== SPHK2 (Sphingosine kinase 2) in Homo sapiens [Q9NRA0] ==

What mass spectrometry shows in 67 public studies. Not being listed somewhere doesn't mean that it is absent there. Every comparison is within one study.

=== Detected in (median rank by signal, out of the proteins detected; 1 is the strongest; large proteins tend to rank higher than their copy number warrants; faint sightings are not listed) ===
- substantia nigra; no. 1600 of 5200 (1 study)
- colon cancer cells; no. 2400 of 6100 (1 study)
- brain; no. 2600 of 6300 (1 study)
- cerebral cortex; no. 3000 of 6100 (2 studies, 2800 to 3100)
- LGG275 astrocytoma cells; no. 2900 of 5300 (1 study)
- HT-29 cells; no. 4000 of 9400 (2 studies, 3100 to 4900)
- Merkel cell carcinoma xenograft tumor (Homo sapiens with Mus musculus); no. 4400 of 11000 (1 study)
- glioblastoma; no. 3900 of 8300 (2 studies, 3000 to 4700)
- temporal cortex; no. 3200 of 5300 (1 study)
- white matter; no. 3600 of 6900 (1 study)
- liver; no. 3200 of 5300 (3 studies, 3100 to 3800)
- iPSC-derived macrophages; no. 4300 of 9100 (1 study)
- cultured adipocytes; no. 3500 of 6000 (1 study)
- induced hepatocytes; no. 3600 of 5900 (1 study)
- hippocampus; no. 3500 of 5300 (1 study)
- CA1 region of hippocampus; no. 3500 of 5300 (1 study)
- induced neurons; no. 4800 of 8700 (2 studies, 4300 to 5200)
- HAP1 cells; no. 4400 of 7100 (1 study)
- 1321N1 cells; no. 5500 of 11000 (1 study)
- Huh7 cells; no. 5500 of 11000 (1 study)
- colorectal tumor; no. 5300 of 10000 (1 study)
- LS180 cells; no. 5600 of 11000 (1 study)
- HEK293T cells; no. 4900 of 8300 (4 studies, 4700 to 6400)
- LNCaP cells; no. 5100 of 8800 (1 study)
- skin tumor; no. 4400 of 6500 (1 study)
- hESC-derived organoids; no. 4700 of 7200 (1 study)
- OPM-2 cells; no. 5100 of 8100 (1 study)
- SK-MEL-28 cells; no. 5900 of 11000 (1 study)
- NCI-H929 cells; no. 5400 of 8500 (1 study)
- D283 Med cells; no. 5800 of 9600 (1 study)
- prefrontal cortex; no. 5600 of 8500 (1 study)
- HCT116 cells; no. 6300 of 11000 (1 study)
- lymphoma cell lines; no. 6000 of 9100 (1 study)
- NCI-H660 cells; no. 6100 of 9500 (1 study)
- HEK293 cells; no. 5900 of 8800 (2 studies, 5800 to 6000)
- U2OS cells; no. 6000 of 8700 (1 study)
- PC-3 cells; no. 6300 of 9000 (1 study)
- iPSC-derived cardiomyocytes; no. 7400 of 11000 (1 study)

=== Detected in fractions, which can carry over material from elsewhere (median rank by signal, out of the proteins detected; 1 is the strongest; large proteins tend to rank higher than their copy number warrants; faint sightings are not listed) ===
- retinal pigment epithelium, mitochondria-enriched fraction; no. 890 of 4100 (1 study)
- A549 cells, late endosomes (Homo sapiens with Influenza A virus); no. 1700 of 7200 (1 study)
- angular gyrus, sarkosyl-insoluble fraction; no. 1900 of 7500 (1 study)

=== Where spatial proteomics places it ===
- plasma membrane (UniProt gives cytoplasm and nucleus); SGBS adipocytes
- cytosol; SGBS preadipocytes

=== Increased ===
- cortical organoids (BrainPhys medium) vs undifferentiated iPSCs, in 10-week cortical organoids differentiated from human induced pluripotent stem cells vs human induced pluripotent stem cells (UCLiOO017-A-1 line): quantified only in BrainPhys organoid (n=3)
- induced hepatocytes vs iPSCs, both control, in induced hepatocytes differentiated from human iPSCs in culture vs human induced pluripotent stem cells: 4-fold (n=5)
- Ngn2-induced neurons (18 days) vs hiPSCs, in human hiPSC-derived Ngn2-induced neurons vs human hiPSCs: 5.8-fold (n=2)
- day 4 vs day 0 of neuronal differentiation, in H9 human embryonic stem cells differentiating into induced neurons by NGN2 induction: 1.5-fold (n=2)
- day 6 vs day 0 of neuronal differentiation, in H9 human embryonic stem cells differentiating into induced neurons by NGN2 induction: 1.5-fold (n=2)
- day 8 vs day 0 of neuronal differentiation, in H9 human embryonic stem cells differentiating into induced neurons by NGN2 induction: 1.4-fold (n=2)
- day 10 vs day 0 of neuronal differentiation, in H9 human embryonic stem cells differentiating into induced neurons by NGN2 induction: 1.4-fold (n=2)
- day 12 vs day 0 of neuronal differentiation, in H9 human embryonic stem cells differentiating into induced neurons by NGN2 induction: 1.6-fold (n=2)
- day 7 of neuronal induction vs undifferentiated iPSCs, in human iPSC-derived cells carrying doxycycline-inducible NGN2, cultured feeder-free: 6.3-fold (n=3)
- day 14 of neuronal induction vs undifferentiated iPSCs, in human iPSC-derived cells carrying doxycycline-inducible NGN2, cultured feeder-free: 6.9-fold (n=3)
- day 17 of differentiation vs day 0, in human induced pluripotent stem cells differentiated into keratinocytes in culture: 1.7-fold (n=5)
- day 7 of neuronal differentiation vs undifferentiated iPSCs, in human KOLF2.1J iPSCs differentiated into neurons in culture: 2.1-fold (n=5)
- day 10 of neuronal differentiation vs undifferentiated iPSCs, in human KOLF2.1J iPSCs differentiated into neurons in culture: 2.2-fold (n=5)
- day 14 of neuronal differentiation vs undifferentiated iPSCs, in human KOLF2.1J iPSCs differentiated into neurons in culture: 1.9-fold (n=5)
- day 21 of neuronal differentiation vs undifferentiated iPSCs, in human KOLF2.1J iPSCs differentiated into neurons in culture: 2.3-fold (n=5)
- day 28 of neuronal differentiation vs undifferentiated iPSCs, in human KOLF2.1J iPSCs differentiated into neurons in culture: 2-fold (n=5)
- day 7 of differentiation vs day 0 iPSCs, in human Ff-I01 iPSCs differentiated into hepatocyte-like cells in 2D culture: 1.7-fold (n=3)
- day 9 of differentiation vs day 0 iPSCs, in human Ff-I01 iPSCs differentiated into hepatocyte-like cells in 2D culture: 2.7-fold (n=3)
- day 11 of differentiation vs day 0 iPSCs, in human Ff-I01 iPSCs differentiated into hepatocyte-like cells in 2D culture: 3.5-fold (n=3)
- day 13 of differentiation vs day 0 iPSCs, in human Ff-I01 iPSCs differentiated into hepatocyte-like cells in 2D culture: 3.6-fold (n=3); this study has 2 more such comparisons
- chronic BRAF-inhibitor resistant vs parental, both DMSO-treated, in human K029A melanoma cells: 1.4-fold (n=3)
- day 8 vs day 0 of neuronal induction, 2D culture, in human ReNcell neural stem cells differentiated into neurons: 2-fold (n=2)
- day 3 vs day 0 of neuronal induction, 3D culture, in human ReNcell neural stem cells differentiated into neurons: 2-fold (n=2)
- day 8 vs day 0 of neuronal induction, 3D culture, in human ReNcell neural stem cells differentiated into neurons: 2.3-fold (n=2)
- day 18 vs day 0 of neuronal induction, 3D culture, in human ReNcell neural stem cells differentiated into neurons: 2.6-fold (n=2)
- differentiated vs undifferentiated, wild type, in human SH-SY5Y neuroblastoma cells: 3.5-fold (n=3)
- TA shRNA knockdown vs no knockdown, both with doxycycline for 9 days, in human WaGa Merkel cell carcinoma cells: 1.6-fold (n=3)
- TA shRNA knockdown vs wild type (10 days), in human WaGa Merkel cell carcinoma cells: 3-fold (n=3)
- aging vs control, in human WI-38 fibroblast cells: 1.9-fold

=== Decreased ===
- MFN2-FLAG re-expression vs MFN2 knockout, in human HEK293 cells: 1.6-fold (n=5)
- passage 0 vs day 17 of differentiation, in human induced pluripotent stem cells differentiated into keratinocytes in culture: 2.5-fold (n=5)
- PC3 prostate cancer cells vs benign RWPE-1 cells, both in MEM, in human PC3 prostate cancer cells vs human RWPE-1 benign prostate epithelial cells: 2.7-fold (n=3)
- 48 h after enzymatic dissociation vs undissociated monolayer, in human induced pluripotent stem cell-derived retinal pigment epithelium monolayers: 1.3-fold (n=3)
- rosiglitazone vs DMSO (8 days), in in vitro differentiated human SGBS adipocytes: 1.6-fold (n=3)
- SW620 vs SW480 cells, in human SW620 colorectal adenocarcinoma cells vs human SW480 colorectal adenocarcinoma cells: 1.3-fold (n=3)
- H2O2 (60 min) vs untreated, in chromatin fraction of human U2OS cells: quantified only in untreated (n=4)

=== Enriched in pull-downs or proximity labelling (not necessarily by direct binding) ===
- TurboID-TMEM192 vs cytosolic TurboID-NES, both after starvation and replenishment, in streptavidin pull-downs of biotinylated proteins from human Flp-In T-REx 293 cells expressing TurboID fusions: quantified only in TMEM192 replenished (n=3)

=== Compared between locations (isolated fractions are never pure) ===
- late vs early endosomes, infected without amphotericin B, in Homo sapiens A549 cells: 4-fold higher (n=3)

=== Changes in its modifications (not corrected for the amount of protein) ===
- S387 phosphorylation (Q9NRA0): 10% serum (10 min) vs untreated, in human DLD-1 cells: 1.5-fold higher (n=4)
- S387 phosphorylation (Q9NRA0): activation for 18 h vs unstimulated, in human Jurkat T cells: 1.6-fold higher (n=3)
- S387 phosphorylation (Q9NRA0): DYRK1A(WT)-SFB overexpression vs parental, in human RPE-1 retinal pigment epithelial cells: 1.3-fold higher (n=4)
- S387 phosphorylation (Q9NRA0): kinase-dead DYRK1A(K188R)-SFB vs wild-type DYRK1A-SFB overexpression, in human RPE-1 retinal pigment epithelial cells: 1.4-fold lower (n=4)
- S387 phosphorylation (Q9NRA0): SCF (30 min) vs untreated, in human skin-derived mast cells cultured from skin: 2-fold higher (n=3)
- S387 phosphorylation (Q9NRA0): SCF (30 min) vs untreated, in human skin-derived mast cells cultured from foreskin tissue: 2-fold higher (n=3)
- S387 phosphorylation (Q9NRA0): 8 days vs 0 min of differentiation, in human pluripotent stem cells differentiating into cerebral organoids: 1.3-fold lower (n=4)
- S399 phosphorylation (Q9NRA0): HBSS starvation (1 h) vs fed DMEM, in human A549 cells: 3-fold higher (n=6)
- S399 phosphorylation (Q9NRA0): 10% serum (10 min) vs untreated, in human BT-474 cells: 4.9-fold lower (n=4)
- S414 phosphorylation (Q9NRA0): HBSS starvation (1 h) vs fed DMEM, in human A549 cells: 1.8-fold lower (n=6)
- S414 phosphorylation (Q9NRA0): 10% serum (10 min) vs untreated, in human DLD-1 cells: 1.6-fold higher (n=4)
- S414 phosphorylation (Q9NRA0): 10% serum (10 min) vs untreated, in human ML-1 cells: 1.7-fold lower (n=4)
- S484 phosphorylation (Q9NRA0): 10% serum (10 min) vs untreated, in human DLD-1 cells: 18-fold higher (n=4)
- S484 phosphorylation (Q9NRA0): 10% serum (10 min) vs untreated, in human HaCaT cells: 73-fold higher (n=4)
- S484 phosphorylation (Q9NRA0): SCF (8 min) vs untreated, in human skin-derived mast cells cultured from skin: quantified only in SCF 8 min (n=3)
- S484 phosphorylation (Q9NRA0): SCF (30 min) vs untreated, in human skin-derived mast cells cultured from skin: quantified only in SCF 30 min (n=3)
- S484 phosphorylation (Q9NRA0): SCF (8 min) vs untreated, in human skin-derived mast cells cultured from foreskin tissue: quantified only in SCF 8 min (n=3)
- S484 phosphorylation (Q9NRA0): SCF (30 min) vs untreated, in human skin-derived mast cells cultured from foreskin tissue: quantified only in SCF 30 min (n=3)
- S484 phosphorylation (Q9NRA0): trametinib (1 µM, 2 h) vs DMSO, in human WM239a melanoma cells stably expressing BRAF V600E: 2.7-fold lower (n=4)
- S487 phosphorylation (Q9NRA0): 10% serum (10 min) vs untreated, in human MIA PaCa-2 cells: 31-fold lower (n=4)
- T404 phosphorylation (Q9NRA0): 10% serum (10 min) vs untreated, in human MIA PaCa-2 cells: 17-fold higher (n=4)